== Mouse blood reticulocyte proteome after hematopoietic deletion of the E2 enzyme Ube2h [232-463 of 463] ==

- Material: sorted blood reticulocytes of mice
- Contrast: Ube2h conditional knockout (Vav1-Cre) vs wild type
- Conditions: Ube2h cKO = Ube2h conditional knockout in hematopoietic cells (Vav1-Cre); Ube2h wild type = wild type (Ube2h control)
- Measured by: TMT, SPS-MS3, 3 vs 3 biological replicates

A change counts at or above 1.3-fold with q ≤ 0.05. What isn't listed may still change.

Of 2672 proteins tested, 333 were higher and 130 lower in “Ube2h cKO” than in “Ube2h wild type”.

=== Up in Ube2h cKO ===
RNA-binding protein Musashi homolog 2 (Msi2): 1.7-fold, 3/3 agree, q=0.0008; Polyadenylate-binding protein 1 (Pabpc1): 1.6-fold, 3/3 agree, q=0.0006; Inositol-3-phosphate synthase 1 (Isyna1): 1.6-fold, 3/3 agree, q=0.0008; Heterogeneous nuclear ribonucleoprotein R (Hnrnpr): 1.6-fold, 3/3 agree, q=0.0002; Calmodulin-regulated spectrin-associated protein 1 (Camsap1): 1.6-fold, 3/3 agree, q=0.001; Protein yippee-like 5 (Ypel5): 1.6-fold, 3/3 agree, q=0.001; CCR4-NOT transcription complex subunit 7 (Cnot7): 1.6-fold, 3/3 agree, q=0.001; Protein furry homolog (Fry): 1.6-fold, 3/3 agree, q=0.003; Phosphatidylinositol-3,5-bisphosphate 3-phosphatase MTMR3 (Mtmr3): 1.6-fold, 3/3 agree, q=0.0008; CCR4-NOT transcription complex subunit 1 (Cnot1): 1.6-fold, 3/3 agree, q=0.0002; Melanoma inhibitory activity protein 2 (Mia2): 1.6-fold, 3/3 agree, q=0.01; ATP-binding cassette sub-family F member 2 (Abcf2): 1.6-fold, 3/3 agree, q=0.004; Ppfia1 protein (Ppfia1): 1.6-fold, 3/3 agree, q=0.002; Protein bicaudal D homolog 2 (Bicd2): 1.6-fold, 3/3 agree, q=0.0008; Destrin (Dstn): 1.6-fold, 3/3 agree, q=0.05; NCK-interacting protein with SH3 domain (Nckipsd): 1.6-fold, 3/3 agree, q=0.01; PDZ and LIM domain protein 5 (Pdlim5): 1.6-fold, 3/3 agree, q=0.006; Striatin-3 (Strn3): 1.6-fold, 3/3 agree, q=0.0006; Intersectin-2 (Itsn2): 1.6-fold, 3/3 agree, q=0.001; Ubiquitin carboxyl-terminal hydrolase 10 (Usp10): 1.6-fold, 3/3 agree, q=0.0003; Glutaredoxin-related protein 5, mitochondrial (Glrx5): 1.6-fold, 3/3 agree, q=0.02.
Oxysterol-binding protein (Osbpl9): 1.6-fold, 3/3 agree, q=0.009; mRNA-decapping enzyme 1A (Dcp1a): 1.6-fold, 3/3 agree, q=0.001; Tumor necrosis factor receptor type 1-associated DEATH domain protein (Tradd): 1.6-fold, 3/3 agree, q=0.02; Arf-GAP domain and FG repeat-containing protein 1 (Agfg1): 1.6-fold, 3/3 agree, q=0.0007; Protein LSM14 homolog A (Lsm14a): 1.6-fold, 3/3 agree, q=0.003; Far upstream element-binding protein 1 (Fubp1): 1.6-fold, 3/3 agree, q=0.001; Actin-histidine N-methyltransferase (Setd3): 1.6-fold, 3/3 agree, q=0.002; Adenylate kinase 2, mitochondrial (Ak2): 1.6-fold, 3/3 agree, q=0.004; MICOS complex subunit Mic25 (Chchd6): 1.6-fold, 3/3 agree, q=0.05; Sorting nexin-27 (Snx27): 1.6-fold, 3/3 agree, q=0.002; Helix-destabilizing protein (Hnrnpa1): 1.6-fold, 3/3 agree, q=0.0006; EF-hand domain-containing protein D2 (Efhd2): 1.6-fold, 3/3 agree, q=0.0006; Eukaryotic translation initiation factor 4E transporter (Eif4enif1): 1.6-fold, 3/3 agree, q=0.007; Tuberin (Tsc2): 1.6-fold, 3/3 agree, q=0.009; Reticulocalbin-2 (Rcn2): 1.6-fold, 3/3 agree, q=0.02; TBC1 domain family member 5 (Tbc1d5): 1.6-fold, 3/3 agree, q=0.006; Abl interactor 1 (Abi1): 1.6-fold, 3/3 agree, q=0.01; Heterogeneous nuclear ribonucleoprotein A0 (Hnrnpa0): 1.6-fold, 3/3 agree, q=0.04; Eukaryotic translation initiation factor 4E type 2 (Eif4e2): 1.5-fold, 3/3 agree, q=0.01; Rho GTPase-activating protein 45 (Arhgap45): 1.5-fold, 3/3 agree, q=0.006; La-related protein 4 (Larp4): 1.5-fold, 3/3 agree, q=0.01.
Apoptotic chromatin condensation inducer in the nucleus (Acin1): 1.5-fold, 3/3 agree, q=0.006; Heterogeneous nuclear ribonucleoprotein A/B (Hnrnpab): 1.5-fold, 3/3 agree, q=0.001; Protein arginine N-methyltransferase 3 (Prmt3): 1.5-fold, 3/3 agree, q=0.005; Protein transport protein Sec23B (Sec23b): 1.5-fold, 3/3 agree, q=0.001; Brefeldin A-inhibited guanine nucleotide-exchange protein 2 (Arfgef2): 1.5-fold, 3/3 agree, q=0.0006; LIM domain-containing protein 1 (Limd1): 1.5-fold, 3/3 agree, q=0.004; Sideroflexin-1 (Sfxn1): 1.5-fold, 3/3 agree, q=0.01; E3 ubiquitin-protein ligase MYCBP2 (Mycbp2): 1.5-fold, 3/3 agree, q=0.001; Non-SMC condensin I complex, subunit G (Ncapg): 1.5-fold, 3/3 agree, q=0.002; Synergin gamma (Synrg): 1.5-fold, 3/3 agree, q=0.007; Rab-like protein 6 (Rabl6): 1.5-fold, 3/3 agree, q=0.006; DNA replication licensing factor MCM6 (Mcm6): 1.5-fold, 3/3 agree, q=0.008; Ubiquitin carboxyl-terminal hydrolase 4 (Usp4): 1.5-fold, 3/3 agree, q=0.001; La-related protein 4B (Larp4b): 1.5-fold, 3/3 agree, q=0.003; Glycerol kinase (Gk): 1.5-fold, 3/3 agree, q=0.02; Rho GTPase-activating protein 17 (Arhgap17): 1.5-fold, 3/3 agree, q=0.003; Centrosome-associated protein CEP250 (Cep250): 1.5-fold, 3/3 agree, q=0.009; PH domain leucine-rich repeat-containing protein phosphatase 2 (Phlpp2): 1.5-fold, 3/3 agree, q=0.02; N-alpha-acetyltransferase 30 (Naa30): 1.5-fold, 3/3 agree, q=0.005; Interferon-induced, double-stranded RNA-activated protein kinase (Eif2ak2): 1.5-fold, 3/3 agree, q=0.005; Unconventional myosin-XVIIIa (Myo18a): 1.5-fold, 3/3 agree, q=0.006.
Uridine 5'-monophosphate synthase (Umps): 1.5-fold, 3/3 agree, q=0.003; Signal transducing adapter molecule 2 (Stam2): 1.5-fold, 3/3 agree, q=0.01; Stromal membrane-associated protein 1 (Smap1): 1.5-fold, 3/3 agree, q=0.007; Alpha-ketoglutarate dehydrogenase component 4 (Kgd4): 1.5-fold, 3/3 agree, q=0.01; Protein NEDD1 (Nedd1): 1.5-fold, 3/3 agree, q=0.005; Cytosolic phospholipase A2 gamma (Pla2g4c): 1.5-fold, 3/3 agree, q=0.03; Enoyl-CoA delta isomerase 2 (Eci2): 1.5-fold, 3/3 agree, q=0.05; RING finger protein 214 (Rnf214): 1.5-fold, 3/3 agree, q=0.005; Glycerol-3-phosphate dehydrogenase, mitochondrial (Gpd2): 1.5-fold, 3/3 agree, q=0.02; Translocon-associated protein subunit gamma (Ssr3): 1.5-fold, 3/3 agree, q=0.04; E3 ubiquitin-protein ligase TRIP12 (Trip12): 1.5-fold, 3/3 agree, q=0.01; Nuclear autoantigenic sperm protein (Nasp): 1.5-fold, 3/3 agree, q=0.01; UV radiation resistance-associated protein (Uvrag): 1.5-fold, 3/3 agree, q=0.01; CCR4-NOT transcription complex subunit 10 (Cnot10): 1.5-fold, 3/3 agree, q=0.004; SLIT-ROBO Rho GTPase-activating protein 2 (Srgap2): 1.5-fold, 3/3 agree, q=0.02; NEDD4-binding protein 2 (N4bp2): 1.5-fold, 3/3 agree, q=0.02; SCY1-like protein 2 (Scyl2): 1.5-fold, 3/3 agree, q=0.002; Bcl2-associated agonist of cell death (Bad): 1.5-fold, 3/3 agree, q=0.02; Serine/threonine-protein kinase SIK2 (Sik2): 1.5-fold, 3/3 agree, q=0.05; Rho guanine nucleotide exchange factor 7 (Arhgef7): 1.5-fold, 3/3 agree, q=0.005; ADP/ATP translocase 1 (Slc25a4): 1.5-fold, 3/3 agree, q=0.03.
La-related protein 1 (Larp1): 1.5-fold, 3/3 agree, q=0.008; E3 ubiquitin-protein transferase MAEA (Maea): 1.4-fold, 3/3 agree, q=0.009; Polyadenylate-binding protein (Pabpc4): 1.4-fold, 3/3 agree, q=0.006; Rho guanine nucleotide exchange factor 1 (Arhgef1): 1.4-fold, 3/3 agree, q=0.0009; Enhancer of mRNA-decapping protein 4 (Edc4): 1.4-fold, 3/3 agree, q=0.002; Nuclear pore complex protein Nup85 (Nup85): 1.4-fold, 3/3 agree, q=0.05; MICOS complex subunit Mic27 (Apool): 1.4-fold, 3/3 agree, q=0.02; Ubiquitin carboxyl-terminal hydrolase 8 (Usp8): 1.4-fold, 3/3 agree, q=0.003; Serine hydroxymethyltransferase, mitochondrial (Shmt2): 1.4-fold, 3/3 agree, q=0.04; Polyadenylate-binding protein-interacting protein 1 (Paip1): 1.4-fold, 3/3 agree, q=0.02; Non-specific serine/threonine protein kinase (Mark3): 1.4-fold, 3/3 agree, q=0.002; Autophagy-related protein 2 homolog B (Atg2b): 1.4-fold, 3/3 agree, q=0.001; SHC-transforming protein 1 (Shc1): 1.4-fold, 3/3 agree, q=0.02; CCR4-NOT transcription complex subunit 4 (Cnot4): 1.4-fold, 3/3 agree, q=0.006; DNA replication licensing factor MCM4 (Mcm4): 1.4-fold, 3/3 agree, q=0.03; DnaJ homolog subfamily A member 1 (Dnaja1): 1.4-fold, 3/3 agree, q=0.01; Serine/threonine-protein kinase WNK1 (Wnk1): 1.4-fold, 3/3 agree, q=0.001; Condensin complex subunit 2 (Ncaph): 1.4-fold, 3/3 agree, q=0.003; Eukaryotic translation initiation factor 4 gamma 2 (Eif4g2): 1.4-fold, 3/3 agree, q=0.03; Citramalyl-CoA lyase, mitochondrial (Clybl): 1.4-fold, 3/3 agree, q=0.02; N-alpha-acetyltransferase 35, NatC auxiliary subunit (Naa35): 1.4-fold, 3/3 agree, q=0.008.
Riboflavin kinase (Rfk): 1.4-fold, 3/3 agree, q=0.006; Polyadenylate-binding protein-interacting protein 2 (Paip2): 1.4-fold, 3/3 agree, q=0.02; Protein SEC13 homolog (Sec13): 1.4-fold, 3/3 agree, q=0.006; Src substrate cortactin (Cttn): 1.4-fold, 3/3 agree, q=0.003; Receptor-interacting serine/threonine-protein kinase 3 (Ripk3): 1.4-fold, 3/3 agree, q=0.05; ATP synthase F(1) complex subunit gamma, mitochondrial (Atp5f1c): 1.4-fold, 3/3 agree, q=0.01; Dual specificity mitogen-activated protein kinase kinase 1 (Map2k1): 1.4-fold, 3/3 agree, q=0.02; tRNA (uracil-5-)-methyltransferase homolog A (Trmt2a): 1.4-fold, 3/3 agree, q=0.02; Ethanolamine-phosphate cytidylyltransferase (Pcyt2): 1.4-fold, 3/3 agree, q=0.007; E3 ubiquitin-protein ligase CBL (Cbl): 1.4-fold, 3/3 agree, q=0.009; SH3 domain-containing kinase-binding protein 1 (Sh3kbp1): 1.4-fold, 3/3 agree, q=0.02; Mitogen-activated protein kinase kinase kinase 7 (Map3k7): 1.4-fold, 3/3 agree, q=0.005; ATP synthase peripheral stalk subunit d, mitochondrial (Atp5pd): 1.4-fold, 3/3 agree, q=0.003; Poly(ADP-ribose) glycohydrolase (Parg): 1.4-fold, 3/3 agree, q=0.03; Condensin complex subunit 1 (Ncapd2): 1.4-fold, 3/3 agree, q=0.003; Rho guanine nucleotide exchange factor 12 (Arhgef12): 1.4-fold, 3/3 agree, q=0.006; Nonsense-mediated mRNA decay factor SMG7 (Smg7): 1.4-fold, 3/3 agree, q=0.02; Thioredoxin reductase 1, cytoplasmic (Txnrd1): 1.4-fold, 3/3 agree, q=0.007; EH domain-binding protein 1-like protein 1 (Ehbp1l1): 1.4-fold, 3/3 agree, q=0.003; CUGBP Elav-like family member 2 (Celf2): 1.4-fold, 3/3 agree, q=0.03; IQ motif and SEC7 domain-containing protein 1 (Iqsec1): 1.4-fold, 3/3 agree, q=0.004.
Monofunctional C1-tetrahydrofolate synthase, mitochondrial (Mthfd1l): 1.4-fold, 3/3 agree, q=0.008; Nuclear migration protein nudC (Nudc): 1.4-fold, 3/3 agree, q=0.002; Calcium homeostasis endoplasmic reticulum protein (Cherp): 1.4-fold, 3/3 agree, q=0.009; Mitochondrial potassium channel ATP-binding subunit (Abcb8): 1.4-fold, 3/3 agree, q=0.04; Phosphate carrier protein, mitochondrial (Slc25a3): 1.4-fold, 3/3 agree, q=0.005; Actin-binding protein WASF2 (Wasf2): 1.4-fold, 3/3 agree, q=0.005; WD repeat-containing protein 62 (Wdr62): 1.4-fold, 3/3 agree, q=0.007; Heterogeneous nuclear ribonucleoprotein A3 (Hnrnpa3): 1.4-fold, 3/3 agree, q=0.006; Splicing factor, proline- and glutamine-rich (Sfpq): 1.4-fold, 3/3 agree, q=0.005; Sushi domain-containing protein 2 (Susd2): 1.4-fold, 3/3 agree, q=0.04; Electron transfer flavoprotein subunit alpha, mitochondrial (Etfa): 1.4-fold, 3/3 agree, q=0.05; Serine/threonine-protein kinase 24 (Stk24): 1.4-fold, 3/3 agree, q=0.005; ATP synthase peripheral stalk subunit b, mitochondrial (Atp5pb): 1.4-fold, 3/3 agree, q=0.003; Structural maintenance of chromosomes protein 4 (Smc4): 1.4-fold, 3/3 agree, q=0.002; CUGBP Elav-like family member 1 (Celf1): 1.4-fold, 3/3 agree, q=0.02; Heterogeneous nuclear ribonucleoprotein K (Hnrnpk): 1.4-fold, 3/3 agree, q=0.002; Eukaryotic translation initiation factor 4 gamma 1 (Eif4g1): 1.4-fold, 3/3 agree, q=0.005; NEDD4-like E3 ubiquitin-protein ligase WWP2 (Wwp2): 1.4-fold, 3/3 agree, q=0.02; TGF-beta-activated kinase 1 and MAP3K7-binding protein 1 (Tab1): 1.4-fold, 3/3 agree, q=0.01; Vacuolar protein sorting 13D (Vps13d): 1.4-fold, 3/3 agree, q=0.02; 3-ketoacyl-CoA thiolase, mitochondrial (Acaa2): 1.4-fold, 3/3 agree, q=0.02.
Receptor-interacting serine/threonine-protein kinase 1 (Ripk1): 1.4-fold, 3/3 agree, q=0.006; Frataxin, mitochondrial (Fxn): 1.4-fold, 3/3 agree, q=0.03; Activating signal cointegrator 1 complex subunit 3 (Ascc3): 1.4-fold, 3/3 agree, q=0.01; Electrogenic aspartate/glutamate antiporter SLC25A12, mitochondrial (Slc25a12): 1.4-fold, 3/3 agree, q=0.02; Electron transfer flavoprotein-ubiquinone oxidoreductase, mitochondrial (Etfdh): 1.4-fold, 3/3 agree, q=0.005; Transmembrane emp24 domain-containing protein 4 (Tmed4): 1.4-fold, 3/3 agree, q=0.04; Dual E2 ubiquitin-conjugating enzyme/E3 ubiquitin-protein ligase BIRC6 (Birc6): 1.4-fold, 3/3 agree, q=0.002; Protein kinase C delta type (Prkcd): 1.4-fold, 3/3 agree, q=0.02; Xaa-Pro aminopeptidase 3 (Xpnpep3): 1.4-fold, 3/3 agree, q=0.02; NADH-cytochrome b5 reductase 1 (Cyb5r1): 1.4-fold, 3/3 agree, q=0.01; Mitochondrial fission factor (Mff): 1.4-fold, 3/3 agree, q=0.02; F-box only protein 42 (Fbxo42): 1.4-fold, 3/3 agree, q=0.02; Complex I assembly factor ACAD9, mitochondrial (Acad9): 1.4-fold, 3/3 agree, q=0.01; Nucleoporin SEH1 (Seh1l): 1.4-fold, 3/3 agree, q=0.02; Transmembrane p24-trafficking protein 7 (Tmed7): 1.4-fold, 3/3 agree, q=0.01; Transcriptional repressor NF-X1 (Nfx1): 1.4-fold, 3/3 agree, q=0.02; Acetyl-CoA acetyltransferase, mitochondrial (Acat1): 1.4-fold, 3/3 agree, q=0.01; Charged multivesicular body protein 7 (Chmp7): 1.4-fold, 3/3 agree, q=0.02; Prohibitin-2 (Phb2): 1.4-fold, 3/3 agree, q=0.02; HEAT repeat-containing protein 5B (Heatr5b): 1.4-fold, 3/3 agree, q=0.01; Far upstream element-binding protein 2 (Khsrp): 1.4-fold, 3/3 agree, q=0.007.
Protein MON2 homolog (Mon2): 1.4-fold, 3/3 agree, q=0.02; Tax1-binding protein 1 homolog (Tax1bp1): 1.3-fold, 3/3 agree, q=0.04; NADH dehydrogenase [ubiquinone] 1 alpha subcomplex subunit 13 (Ndufa13): 1.3-fold, 3/3 agree, q=0.04; Tyrosine-protein phosphatase non-receptor type 23 (Ptpn23): 1.3-fold, 3/3 agree, q=0.01; ATP synthase F(1) complex catalytic subunit beta, mitochondrial (Atp5f1b): 1.3-fold, 3/3 agree, q=0.01; Mitochondrial import inner membrane translocase subunit Tim21 (Timm21): 1.3-fold, 3/3 agree, q=0.02; Mitochondrial antiviral-signaling protein (Mavs): 1.3-fold, 3/3 agree, q=0.004; Succinate--CoA ligase [ADP-forming] subunit beta, mitochondrial (Sucla2): 1.3-fold, 3/3 agree, q=0.01; RNA helicase (Ddx19b): 1.3-fold, 3/3 agree, q=0.003; Oxysterol-binding protein-related protein 1 (Osbpl1a): 1.3-fold, 3/3 agree, q=0.04; Eukaryotic elongation factor 2 kinase (Eef2k): 1.3-fold, 3/3 agree, q=0.006; DNA helicase B (Helb): 1.3-fold, 3/3 agree, q=0.01; Lon protease homolog, mitochondrial (Lonp1): 1.3-fold, 3/3 agree, q=0.02; Electron transfer flavoprotein subunit beta (Etfb): 1.3-fold, 3/3 agree, q=0.05; ATP synthase F(0) complex subunit g, mitochondrial (Atp5mg): 1.3-fold, 3/3 agree, q=0.03; Mitochondrial inner membrane m-AAA protease component AFG3L2 (Afg3l2): 1.3-fold, 3/3 agree, q=0.02; Endoplasmic reticulum resident protein 44 (Erp44): 1.3-fold, 3/3 agree, q=0.01; Serine/arginine-rich splicing factor 6 (Srsf6): 1.3-fold, 3/3 agree, q=0.03; 2-oxoglutarate dehydrogenase complex component E1 (Ogdh): 1.3-fold, 3/3 agree, q=0.03; Oxysterol-binding protein (Osbpl11): 1.3-fold, 3/3 agree, q=0.01; Carnitine O-acetyltransferase (Crat): 1.3-fold, 3/3 agree, q=0.04.
Hamartin (Tsc1): 1.3-fold, 3/3 agree, q=0.02; Mitochondrial fission 1 protein (Fis1): 1.3-fold, 3/3 agree, q=0.01; Transcription elongation factor SPT6 (Supt6h): 1.3-fold, 3/3 agree, q=0.04; Trifunctional enzyme subunit alpha, mitochondrial (Hadha): 1.3-fold, 3/3 agree, q=0.02; Nuclear pore complex protein Nup88 (Nup88): 1.3-fold, 3/3 agree, q=0.04; Protein kinase C and casein kinase substrate in neurons protein 2 (Pacsin2): 1.3-fold, 3/3 agree, q=0.02; Transcription factor SOX-6 (Sox6): 1.3-fold, 3/3 agree, q=0.006; Striatin (Strn): 1.3-fold, 3/3 agree, q=0.02; Short-chain specific acyl-CoA dehydrogenase, mitochondrial (Acads): 1.3-fold, 3/3 agree, q=0.02; Microtubule-associated protein RP/EB family member 3 (Mapre3): 1.3-fold, 3/3 agree, q=0.01; BCL2/adenovirus E1B 19 kDa protein-interacting protein 3-like (Bnip3l): 1.3-fold, 3/3 agree, q=0.03; Zinc finger CCCH type-containing 7B (Zc3h7b): 1.3-fold, 3/3 agree, q=0.02; Ubiquitin-conjugating enzyme E2 J1 (Ube2j1): 1.3-fold, 3/3 agree, q=0.05; Receptor expression-enhancing protein (Reep5): 1.3-fold, 3/3 agree, q=0.01; Complement component 1 Q subcomponent-binding protein, mitochondrial (C1qbp): 1.3-fold, 3/3 agree, q=0.03; Filamin-C (Flnc): 1.3-fold, 3/3 agree, q=0.01; HSPB1-associated protein 1 (Hspbap1): 1.3-fold, 3/3 agree, q=0.03; A-kinase anchor protein 10, mitochondrial (Akap10): 1.3-fold, 3/3 agree, q=0.01; ATP synthase F1 subunit epsilon (Atpif1): 1.3-fold, 3/3 agree, q=0.03; Bridge-like lipid transfer protein family member 3B (Bltp3b): 1.3-fold, 3/3 agree, q=0.03; Spartin (Spart): 1.3-fold, 3/3 agree, q=0.02.
Oxysterol-binding protein-related protein 8 (Osbpl8): 1.3-fold, 3/3 agree, q=0.01; Calcium uniporter protein, mitochondrial (Mcu): 1.3-fold, 3/3 agree, q=0.04; Aspartate aminotransferase, mitochondrial (Got2): 1.3-fold, 3/3 agree, q=0.02; ATP-binding cassette sub-family B member 10, mitochondrial (Abcb10): 1.3-fold, 3/3 agree, q=0.02; Telomerase-binding protein EST1A (Smg6): 1.3-fold, 3/3 agree, q=0.03; Gamma-aminobutyric acid receptor-associated protein-like 2 (Gabarapl2): 1.3-fold, 3/3 agree, q=0.02; Programmed cell death protein 10 (Pdcd10): 1.3-fold, 3/3 agree, q=0.01.

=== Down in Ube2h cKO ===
Helicase with zinc finger domain 2 (Helz2): 1.3-fold, 3/3 agree, q=0.02; Dynactin subunit 2 (Dctn2): 1.3-fold, 3/3 agree, q=0.04; Ubiquitin-conjugating enzyme E2 G1 (Ube2g1): 1.3-fold, 3/3 agree, q=0.03; Acylphosphatase (Acyp1): 1.3-fold, 3/3 agree, q=0.02; F-box only protein 9 (Fbxo9): 1.3-fold, 3/3 agree, q=0.03; Nuclear transport factor 2 (Nutf2): 1.3-fold, 3/3 agree, q=0.02; eIF5-mimic protein 1 (Bzw2): 1.3-fold, 3/3 agree, q=0.02; Large ribosomal subunit protein eL33 (Rpl35a): 1.3-fold, 3/3 agree, q=0.02; Developmentally-regulated GTP-binding protein 1 (Drg1): 1.3-fold, 3/3 agree, q=0.03; Programmed cell death protein 2 (Pdcd2): 1.3-fold, 3/3 agree, q=0.03; Peptidyl-prolyl cis-trans isomerase (Ppih): 1.3-fold, 3/3 agree, q=0.03; HECT-type E3 ubiquitin transferase (Hectd1): 1.3-fold, 3/3 agree, q=0.02; UMP-CMP kinase (Cmpk1): 1.3-fold, 3/3 agree, q=0.01; Exportin-T (Xpot): 1.3-fold, 3/3 agree, q=0.05; Omega-amidase NIT2 (Nit2): 1.3-fold, 3/3 agree, q=0.04.